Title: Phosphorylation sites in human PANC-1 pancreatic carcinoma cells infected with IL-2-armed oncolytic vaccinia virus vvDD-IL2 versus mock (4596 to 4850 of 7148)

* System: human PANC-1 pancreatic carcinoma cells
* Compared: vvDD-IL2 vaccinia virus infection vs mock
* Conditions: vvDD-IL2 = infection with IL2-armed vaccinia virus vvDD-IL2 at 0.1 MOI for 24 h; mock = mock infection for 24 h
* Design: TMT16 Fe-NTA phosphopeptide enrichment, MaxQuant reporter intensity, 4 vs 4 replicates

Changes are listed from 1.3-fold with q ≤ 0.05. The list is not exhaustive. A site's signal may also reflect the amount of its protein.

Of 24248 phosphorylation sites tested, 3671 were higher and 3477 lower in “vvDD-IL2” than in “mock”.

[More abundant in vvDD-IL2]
symbol,residue,protein id,description,matched species,factor
NASP,T320,P49321,Nuclear autoantigenic sperm protein,Homo sapiens,1.5-fold
EPS15,S485,P42566,Epidermal growth factor receptor substrate 15,Homo sapiens,1.5-fold
YLPM1,S1088,P49750,YLP motif-containing protein 1,Homo sapiens,1.5-fold
HPS5,S602,Q9UPZ3,BLOC-2 complex member HPS5,Homo sapiens,1.5-fold
ARHGEF11,S1295,O15085,Rho guanine nucleotide exchange factor 11,Homo sapiens,1.5-fold
FAM89B,S46,Q8N5H3,Leucine repeat adapter protein 25,Homo sapiens,1.5-fold
SPEN,S1369,Q96T58,Msx2-interacting protein,Homo sapiens,1.5-fold
SEPTIN9,S23,Q9UHD8,Septin-9,Homo sapiens,1.5-fold
EIF3A,S1028,Q14152,Eukaryotic translation initiation factor 3 subunit A,Homo sapiens,1.5-fold
PML,T409,P29590,Protein PML,Homo sapiens,1.5-fold
ANKRD11,S1389,Q6UB99,Ankyrin repeat domain-containing protein 11,Homo sapiens,1.5-fold
TUT1,S644,Q9H6E5,Speckle targeted PIP5K1A-regulated poly(A) polymerase,Homo sapiens,1.5-fold
SRRM2,T1927,Q9UQ35,Serine/arginine repetitive matrix protein 2,Homo sapiens,1.5-fold
USP36,S618,Q9P275,Ubiquitin carboxyl-terminal hydrolase 36,Homo sapiens,1.5-fold
OPHN1,S643,O60890,Oligophrenin-1,Homo sapiens,1.5-fold
TOP1,S2,P11387,DNA topoisomerase 1,Homo sapiens,1.5-fold
BRD8,S383,Q9H0E9,Bromodomain-containing protein 8,Homo sapiens,1.5-fold
RASSF8,T131,Q8NHQ8,Ras association domain-containing protein 8,Homo sapiens,1.5-fold
SLC12A6,S1029,Q9UHW9,Solute carrier family 12 member 6,Homo sapiens,1.5-fold
TTF2,S880,Q9UNY4,Transcription termination factor 2,Homo sapiens,1.5-fold
NIPBL,S2652,Q6KC79,Nipped-B-like protein,Homo sapiens,1.5-fold
KLC1,S524,Q07866,Kinesin light chain 1,Homo sapiens,1.5-fold
H3BNC9,T572,H3BNC9,Cytoplasmic polyadenylation element-binding protein 1,Homo sapiens,1.5-fold
CKAP4,S19,Q07065,Cytoskeleton-associated protein 4,Homo sapiens,1.5-fold
SYNGR2,S3,O43760,Synaptogyrin-2,Homo sapiens,1.5-fold
C2CD3,S2148,Q4AC94,C2 domain-containing protein 3,Homo sapiens,1.5-fold
SRRM2,S1451,Q9UQ35,Serine/arginine repetitive matrix protein 2,Homo sapiens,1.5-fold
SRRM2,S1854,Q9UQ35,Serine/arginine repetitive matrix protein 2,Homo sapiens,1.5-fold
FAM63B,S94,H0YM15,Protein FAM63B,Homo sapiens,1.5-fold
GTF3C2,S282,Q8WUA4,General transcription factor 3C polypeptide 2,Homo sapiens,1.5-fold
ZNF264,S150,O43296,Zinc finger protein 264,Homo sapiens,1.5-fold
PRKCE,S368,Q02156,Protein kinase C epsilon type,Homo sapiens,1.5-fold
CCAR1,S832,Q8IX12,Cell division cycle and apoptosis regulator protein 1,Homo sapiens,1.5-fold
HSP90B1,S306,P14625,Endoplasmin,Homo sapiens,1.5-fold
PKP4,S290,Q99569,Plakophilin-4,Homo sapiens,1.5-fold
UBE4B,S118,O95155,Ubiquitin conjugation factor E4 B,Homo sapiens,1.5-fold
FARP2,S410,O94887,"FERM, ARHGEF and pleckstrin domain-containing protein 2",Homo sapiens,1.5-fold
XPC,S351,Q01831,DNA repair protein complementing XP-C cells,Homo sapiens,1.5-fold
UBAP2L,S317,Q14157,Ubiquitin-associated protein 2-like,Homo sapiens,1.5-fold
PHF20L1,S432,A8MW92,PHD finger protein 20-like protein 1,Homo sapiens,1.5-fold
CAMLG,S148,P49069,Guided entry of tail-anchored proteins factor CAMLG,Homo sapiens,1.5-fold
MAP4K4,S855,O95819,Mitogen-activated protein kinase kinase kinase kinase 4,Homo sapiens,1.5-fold
NIPBL,T2663,Q6KC79,Nipped-B-like protein,Homo sapiens,1.5-fold
SP1,S131,P08047,Transcription factor Sp1,Homo sapiens,1.5-fold
VPS26A,S315,O75436,Vacuolar protein sorting-associated protein 26A,Homo sapiens,1.5-fold
HNRNPA0,S181,Q13151,Heterogeneous nuclear ribonucleoprotein A0,Homo sapiens,1.5-fold
MAP1S,S321,Q66K74,Microtubule-associated protein 1S,Homo sapiens,1.5-fold
OPG066,S232,P21603,DNA-directed RNA polymerase 30 kDa polypeptide,Vaccinia virus,1.5-fold
PARD3,S715,Q8TEW0,Partitioning defective 3 homolog,Homo sapiens,1.5-fold
TDRKH,S266,Q9Y2W6,Tudor and KH domain-containing protein,Homo sapiens,1.5-fold
IMUP,S37,Q9GZP8,Immortalization up-regulated protein,Homo sapiens,1.5-fold
RFC1,S190,P35251,Replication factor C subunit 1,Homo sapiens,1.5-fold
C6orf132,S373,Q5T0Z8,Uncharacterized protein C6orf132,Homo sapiens,1.5-fold
PARD3,S201,Q8TEW0,Partitioning defective 3 homolog,Homo sapiens,1.5-fold
WASHC2A,S284,Q641Q2,WASH complex subunit 2A,Homo sapiens,1.5-fold
PRP4K,S349,Q13523,Serine/threonine-protein kinase PRP4 homolog,Homo sapiens,1.5-fold
PPP1R21,S101,Q6ZMI0,Protein phosphatase 1 regulatory subunit 21,Homo sapiens,1.5-fold
TAOK1,T440,Q7L7X3,Serine/threonine-protein kinase TAO1,Homo sapiens,1.5-fold
ITPRID2,S159,P28290,Protein ITPRID2,Homo sapiens,1.5-fold
PHF6,S346,Q8IWS0,PHD finger protein 6,Homo sapiens,1.5-fold
STX8,S160,Q9UNK0,Syntaxin-8,Homo sapiens,1.5-fold
PRKRA,S18,O75569,Interferon-inducible double-stranded RNA-dependent protein kinase activator A,Homo sapiens,1.5-fold
ZNF780A,S542,O75290,Zinc finger protein 780A,Homo sapiens,1.5-fold
THRAP3,S377,Q9Y2W1,Thyroid hormone receptor-associated protein 3,Homo sapiens,1.5-fold
STRN3,S214,Q13033,Striatin-3,Homo sapiens,1.5-fold
GLYR1,S118,Q49A26,Cytokine-like nuclear factor N-PAC,Homo sapiens,1.5-fold
PCM1,S1435,Q15154,Pericentriolar material 1 protein,Homo sapiens,1.5-fold
EPHA2,Y628,P29317,Ephrin type-A receptor 2,Homo sapiens,1.5-fold
PDAP1,S176,Q13442,28 kDa heat- and acid-stable phosphoprotein,Homo sapiens,1.5-fold
DDX46,S199,Q7L014,Probable ATP-dependent RNA helicase DDX46,Homo sapiens,1.5-fold
PYM1,T25,Q9BRP8,Partner of Y14 and mago,Homo sapiens,1.5-fold
ZBTB21,T431,Q9ULJ3,Zinc finger and BTB domain-containing protein 21,Homo sapiens,1.5-fold
STK10,S514,O94804,Serine/threonine-protein kinase 10,Homo sapiens,1.5-fold
PEAK1,S587,Q9H792,Inactive tyrosine-protein kinase PEAK1,Homo sapiens,1.5-fold
GAB3,S482,Q8WWW8,GRB2-associated-binding protein 3,Homo sapiens,1.5-fold
NBN,S447,O60934,Nibrin,Homo sapiens,1.5-fold
OPG105,S244,P04195,Cell surface-binding protein OPG105,Vaccinia virus,1.5-fold
PITPNM1,S593 and/or S600,O00562,Membrane-associated phosphatidylinositol transfer protein 1,Homo sapiens,1.5-fold
NHERF1,S162,O14745,Na(+)/H(+) exchange regulatory cofactor NHE-RF1,Homo sapiens,1.5-fold
NOSIP,S138,Q9Y314,Nitric oxide synthase-interacting protein,Homo sapiens,1.5-fold
FAM120A,S507,Q9NZB2,Constitutive coactivator of PPAR-gamma-like protein 1,Homo sapiens,1.5-fold
WNK1,S198,Q9H4A3,Serine/threonine-protein kinase WNK1,Homo sapiens,1.5-fold
JUND,S100,P17535,Transcription factor JunD,Homo sapiens,1.5-fold
ATF7,T101,P17544,Cyclic AMP-dependent transcription factor ATF-7,Homo sapiens,1.5-fold
CIC,S1186,Q96RK0,Protein capicua homolog,Homo sapiens,1.5-fold
PHACTR2,S16,O75167,Phosphatase and actin regulator,Homo sapiens,1.5-fold
RETREG3,S26,Q86VR2,Reticulophagy regulator 3,Homo sapiens,1.5-fold
RHBDF2,S323,Q6PJF5,Inactive rhomboid protein 2,Homo sapiens,1.5-fold
MATR3,T622,P43243,Matrin-3,Homo sapiens,1.5-fold
BOD1L1,S266,Q8NFC6,Biorientation of chromosomes in cell division protein 1-like 1,Homo sapiens,1.5-fold
SRPRB,S218,Q9Y5M8,Signal recognition particle receptor subunit beta,Homo sapiens,1.5-fold
AHNAK2,S595,Q8IVF2,Protein AHNAK2,Homo sapiens,1.5-fold
LMNB1,S13,P20700,Lamin-B1,Homo sapiens,1.5-fold
SNAP23,S5,O00161,Synaptosomal-associated protein 23,Homo sapiens,1.5-fold
ACIN1,S551,Q9UKV3,Apoptotic chromatin condensation inducer in the nucleus,Homo sapiens,1.5-fold
UBE3A,S218,Q05086,Ubiquitin-protein ligase E3A,Homo sapiens,1.5-fold
NUFIP2,S586,Q7Z417,FMR1-interacting protein NUFIP2,Homo sapiens,1.5-fold
NES,S814,P48681,Nestin,Homo sapiens,1.5-fold
EHD4,S482,Q9H223,EH domain-containing protein 4,Homo sapiens,1.5-fold
CHCHD6,S74,Q9BRQ6,MICOS complex subunit MIC25,Homo sapiens,1.5-fold
TAF6,S532,P49848,Transcription initiation factor TFIID subunit 6,Homo sapiens,1.5-fold
ZFP91,S85,Q96JP5,E3 ubiquitin-protein ligase ZFP91,Homo sapiens,1.5-fold
SH3KBP1,S445,Q96B97,SH3 domain-containing kinase-binding protein 1,Homo sapiens,1.5-fold
HYCC2,S508,Q8IXS8,Hyccin 2,Homo sapiens,1.5-fold
RGPD5,S1621,Q99666,RANBP2-like and GRIP domain-containing protein 5/6,Homo sapiens,1.5-fold
RAB3GAP2,S455,Q9H2M9,Rab3 GTPase-activating protein non-catalytic subunit,Homo sapiens,1.5-fold
AHNAK,S1414,Q09666,Neuroblast differentiation-associated protein AHNAK,Homo sapiens,1.5-fold
FAM169A,S350,Q9Y6X4,Soluble lamin-associated protein of 75 kDa,Homo sapiens,1.5-fold
PKP4,S214,Q99569,Plakophilin-4,Homo sapiens,1.5-fold
EIF4B,S422,P23588,Eukaryotic translation initiation factor 4B,Homo sapiens,1.5-fold
ADGRL2,S1334,O95490,Latrophilin-2,Homo sapiens,1.5-fold
OPG074,S350,Q80HX1,Protein OPG074,Vaccinia virus,1.5-fold
SAFB,S808,Q15424,Scaffold attachment factor B1,Homo sapiens,1.5-fold
THRAP3,S51,Q9Y2W1,Thyroid hormone receptor-associated protein 3,Homo sapiens,1.5-fold
DSP,S2456,P15924,Desmoplakin,Homo sapiens,1.5-fold
HNRNPC,S306,P07910,Heterogeneous nuclear ribonucleoproteins C1/C2,Homo sapiens,1.5-fold
CSPG4,T2272,Q6UVK1,Chondroitin sulfate proteoglycan 4,Homo sapiens,1.5-fold
RANBP2,S1640,P49792,E3 SUMO-protein ligase RanBP2,Homo sapiens,1.5-fold
THRAP3,S917,Q9Y2W1,Thyroid hormone receptor-associated protein 3,Homo sapiens,1.5-fold
SAFB,S507,Q15424,Scaffold attachment factor B1,Homo sapiens,1.5-fold
CKAP4,S26,Q07065,Cytoskeleton-associated protein 4,Homo sapiens,1.5-fold
SLTM,S824,Q9NWH9,SAFB-like transcription modulator,Homo sapiens,1.5-fold
OPG157,S57,P68596,Protein OPG157,Vaccinia virus,1.5-fold
CIC,S1210,Q96RK0,Protein capicua homolog,Homo sapiens,1.5-fold
LIN9,S65,Q5TKA1,Protein lin-9 homolog,Homo sapiens,1.5-fold
MACROH2A1,S170,O75367,Core histone macro-H2A.1,Homo sapiens,1.5-fold
PNPLA6,S1339,Q8IY17,Patatin-like phospholipase domain-containing protein 6,Homo sapiens,1.5-fold

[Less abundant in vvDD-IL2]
gene name,residue,accession,protein,factor
VPS4A,S97,Q9UN37,Vacuolar protein sorting-associated protein 4A,1.4-fold
PLEKHG3,S618,A1L390,Pleckstrin homology domain-containing family G member 3,1.4-fold
PLCB3,S1105,Q01970,"1-phosphatidylinositol 4,5-bisphosphate phosphodiesterase beta-3",1.4-fold
EVA1B,T85,Q9NVM1,Protein eva-1 homolog B,1.4-fold
TMEM26,S346,Q6ZUK4,Transmembrane protein 26,1.4-fold
DUSP9,S16,Q99956,Dual specificity protein phosphatase 9,1.4-fold
MDC1,S780,Q14676,Mediator of DNA damage checkpoint protein 1,1.4-fold
GTPBP4,S558,Q9BZE4,GTP-binding protein 4,1.4-fold
TCOF1,S156,Q13428,Treacle protein,1.4-fold
KIAA0753,S409,Q2KHM9,Protein moonraker,1.4-fold
LIN54,S635,Q6MZP7,Protein lin-54 homolog,1.4-fold
EP400,S722,Q96L91,E1A-binding protein p400,1.4-fold
WDR43,S431,Q15061,WD repeat-containing protein 43,1.4-fold
EME1,S117,Q96AY2,Structure-specific endonuclease subunit EME1,1.4-fold
LMO7,S1586,Q8WWI1,LIM domain only protein 7,1.4-fold
ZNF217,T322,O75362,Zinc finger protein 217,1.4-fold
POM121,T227,Q96HA1,Nuclear envelope pore membrane protein POM 121,1.4-fold
ORC1,T375,Q13415,Origin recognition complex subunit 1,1.4-fold
OCLN,T345,Q16625,Occludin,1.4-fold
ZNF318,S1856,Q5VUA4,Zinc finger protein 318,1.4-fold
LDB1,S305,Q86U70,LIM domain-binding protein 1,1.4-fold
HSPA4,S780,P34932,Heat shock 70 kDa protein 4,1.4-fold
ARHGAP11A,T508,Q6P4F7,Rho GTPase-activating protein 11A,1.4-fold
EIF4G3,S495,O43432,Eukaryotic translation initiation factor 4 gamma 3,1.4-fold
KIAA1217,T68,Q5T5P2,Sickle tail protein homolog,1.4-fold
TACC2,T2307,O95359,Transforming acidic coiled-coil-containing protein 2,1.4-fold
DCP1B,S566,Q8IZD4,mRNA-decapping enzyme 1B,1.4-fold
CIT,S440,O14578,Citron Rho-interacting kinase,1.4-fold
RFX1,S120,P22670,MHC class II regulatory factor RFX1,1.4-fold
FAM64A,S164,I3L419,Protein FAM64A,1.4-fold
PPP1R10,S398,Q96QC0,Serine/threonine-protein phosphatase 1 regulatory subunit 10,1.4-fold
PI4KB,S266,Q9UBF8,Phosphatidylinositol 4-kinase beta,1.4-fold
MPHOSPH6,T147,Q99547,M-phase phosphoprotein 6,1.4-fold
ATP2B1,T1165,P20020,Plasma membrane calcium-transporting ATPase 1,1.4-fold
CASC3,S363,O15234,Protein CASC3,1.4-fold
MKI67,T1327,P46013,Proliferation marker protein Ki-67,1.4-fold
EIF2B4,T86,Q9UI10,Translation initiation factor eIF-2B subunit delta,1.4-fold
CHD9,T2113,Q3L8U1,Chromodomain-helicase-DNA-binding protein 9,1.4-fold
SIPA1L3,S100,O60292,Signal-induced proliferation-associated 1-like protein 3,1.4-fold
AFAP1L1,S745,Q8TED9,Actin filament-associated protein 1-like 1,1.4-fold
MDC1,T1406,Q14676,Mediator of DNA damage checkpoint protein 1,1.4-fold
R3HDM2,S361,Q9Y2K5,R3H domain-containing protein 2,1.4-fold
NFIC,S323,P08651,Nuclear factor 1 C-type,1.4-fold
PPP1R12A,S445,O14974,Protein phosphatase 1 regulatory subunit 12A,1.4-fold
MCM2,S381,P49736,DNA replication licensing factor MCM2,1.4-fold
RAD9A,S328,Q99638,Cell cycle checkpoint control protein RAD9A,1.4-fold
CREBBP,S1043,Q92793,CREB-binding protein,1.4-fold
CREB3L2,S249,Q70SY1,Cyclic AMP-responsive element-binding protein 3-like protein 2,1.4-fold
NCOA2,S29,Q15596,Nuclear receptor coactivator 2,1.4-fold
PLEKHG3,S433,A1L390,Pleckstrin homology domain-containing family G member 3,1.4-fold
SUSD5,S240,O60279,Sushi domain-containing protein 5,1.4-fold
MLLT4,T249,J3KN01,Afadin,1.4-fold
USP36,S464,Q9P275,Ubiquitin carboxyl-terminal hydrolase 36,1.4-fold
PALM3,S439,A6NDB9,Paralemmin-3,1.4-fold
TRIM37,S797,O94972,E3 ubiquitin-protein ligase TRIM37,1.4-fold
CENPU,S194,Q71F23,Centromere protein U,1.4-fold
UBR5,S327,O95071,E3 ubiquitin-protein ligase UBR5,1.4-fold
USP24,S1943,Q9UPU5,Ubiquitin carboxyl-terminal hydrolase 24,1.4-fold
TTBK2,S1167,Q6IQ55,Tau-tubulin kinase 2,1.4-fold
KMT2A,S458,Q03164,Histone-lysine N-methyltransferase 2A,1.4-fold
NUCKS1,S181,Q9H1E3,Nuclear ubiquitous casein and cyclin-dependent kinase substrate 1,1.4-fold
MDC1,S1399,Q14676,Mediator of DNA damage checkpoint protein 1,1.4-fold
TANK,S129,Q92844,TRAF family member-associated NF-kappa-B activator,1.4-fold
SLF2,S710 and/or T711,Q8IX21,SMC5-SMC6 complex localization factor protein 2,1.4-fold
RNF6,S191,Q9Y252,E3 ubiquitin-protein ligase RNF6,1.4-fold
CLASP2,S596,O75122,CLIP-associating protein 2,1.4-fold
CDCA3,S209,Q99618,Cell division cycle-associated protein 3,1.4-fold
ACTR2,T117,P61160,Actin-related protein 2,1.4-fold
R3HDM2,S855,Q9Y2K5,R3H domain-containing protein 2,1.4-fold
ARHGAP11A,S484,Q6P4F7,Rho GTPase-activating protein 11A,1.4-fold
ATXN2,T666,Q99700,Ataxin-2,1.4-fold
PRRC2C,T2693,Q9Y520,Protein PRRC2C,1.4-fold
MKI67,S2223,P46013,Proliferation marker protein Ki-67,1.4-fold
ZCCHC7,S482,Q8N3Z6,Zinc finger CCHC domain-containing protein 7,1.4-fold
LIN52,S53,Q52LA3,Protein lin-52 homolog,1.4-fold
TLK2,T78,Q86UE8,Serine/threonine-protein kinase tousled-like 2,1.4-fold
KAT6B,S1303,Q8WYB5,Histone acetyltransferase KAT6B,1.4-fold
MAP1B,T2067,P46821,Microtubule-associated protein 1B,1.4-fold
MKI67,T2203,P46013,Proliferation marker protein Ki-67,1.4-fold
MACF1,T7343,H3BPE1,"Microtubule-actin cross-linking factor 1, isoforms 1/2/3/5",1.4-fold
ARID5B,S264,Q14865,AT-rich interactive domain-containing protein 5B,1.4-fold
PIAS1,S503,O75925,E3 SUMO-protein ligase PIAS1,1.4-fold
RSL1D1,T415,O76021,Ribosomal L1 domain-containing protein 1,1.4-fold
CUL4B,T49,Q13620,Cullin-4B,1.4-fold
MCM4,S31,P33991,DNA replication licensing factor MCM4,1.4-fold
MKI67,T1540,P46013,Proliferation marker protein Ki-67,1.4-fold
HSP90AB1,S226,P08238,Heat shock protein HSP 90-beta,1.4-fold
HADHA,S56,P40939,"Trifunctional enzyme subunit alpha, mitochondrial",1.4-fold
REXO1,S914,Q8N1G1,RNA exonuclease 1 homolog,1.4-fold
ARHGEF26,S124,Q96DR7,Rho guanine nucleotide exchange factor 26,1.4-fold
MYBL1,S458,P10243,Myb-related protein A,1.4-fold
RAI1,S1133,Q7Z5J4,Retinoic acid-induced protein 1,1.4-fold
NCBP3,S412,Q53F19,Nuclear cap-binding protein subunit 3,1.4-fold
CSNK1A1,T321,P48729,Casein kinase I isoform alpha,1.4-fold
NFIC,S322,P08651,Nuclear factor 1 C-type,1.4-fold
MKI67,T347,P46013,Proliferation marker protein Ki-67,1.4-fold
SGK3,S126 and/or S129,Q96BR1,Serine/threonine-protein kinase Sgk3,1.4-fold
RAF1,S259,P04049,RAF proto-oncogene serine/threonine-protein kinase,1.4-fold
PRR12,T1705,Q9ULL5,Proline-rich protein 12,1.4-fold
UBAP2L,S471,Q14157,Ubiquitin-associated protein 2-like,1.4-fold
CAP1,S308,Q01518,Adenylyl cyclase-associated protein 1,1.4-fold
HDLBP,S944,Q00341,Vigilin,1.4-fold
R3HDM1,S282,Q15032,R3H domain-containing protein 1,1.4-fold
SLAIN2,S63,Q9P270,SLAIN motif-containing protein 2,1.4-fold
TMF1,S363,P82094,TATA element modulatory factor,1.4-fold
EVPL,S18,Q92817,Envoplakin,1.4-fold
ANLN,T472,Q9NQW6,Anillin,1.4-fold
H3-3A,S29,P84243,Histone H3.3,1.4-fold
AHNAK2,S2831,Q8IVF2,Protein AHNAK2,1.4-fold
EEIG1,S182,Q5T9C2,Early estrogen-induced gene 1 protein,1.4-fold
EIF2AK2,S83,P19525,"Interferon-induced, double-stranded RNA-activated protein kinase",1.4-fold
KMT2A,S680,Q03164,Histone-lysine N-methyltransferase 2A,1.4-fold
BLTP3A,S988,Q6BDS2,Bridge-like lipid transfer protein family member 3A,1.4-fold
CDS1,S9,Q92903,Phosphatidate cytidylyltransferase 1,1.4-fold
ZFPM1,S786,Q8IX07,Zinc finger protein ZFPM1,1.4-fold
SMAD3,S416,P84022,Mothers against decapentaplegic homolog 3,1.4-fold
PTPN12,S435,Q05209,Tyrosine-protein phosphatase non-receptor type 12,1.4-fold
ABL1,S659,P00519,Tyrosine-protein kinase ABL1,1.4-fold
DNMT1,S127,P26358,DNA (cytosine-5)-methyltransferase 1,1.4-fold
NAV1,S507,Q8NEY1,Neuron navigator 1,1.4-fold
PARP4,S1288,Q9UKK3,Protein mono-ADP-ribosyltransferase PARP4,1.4-fold
ZC3HAV1,S310,Q7Z2W4,Zinc finger CCCH-type antiviral protein 1,1.4-fold
EFCAB7,S21,A8K855,EF-hand calcium-binding domain-containing protein 7,1.4-fold
YEATS2,S519,Q9ULM3,YEATS domain-containing protein 2,1.4-fold
WDR44,S96,Q5JSH3,WD repeat-containing protein 44,1.4-fold
ATXN2,S684,Q99700,Ataxin-2,1.4-fold
ARHGAP32,S706 and/or S709,A7KAX9,Rho GTPase-activating protein 32,1.4-fold
ERBIN,S714,Q96RT1,Erbin,1.4-fold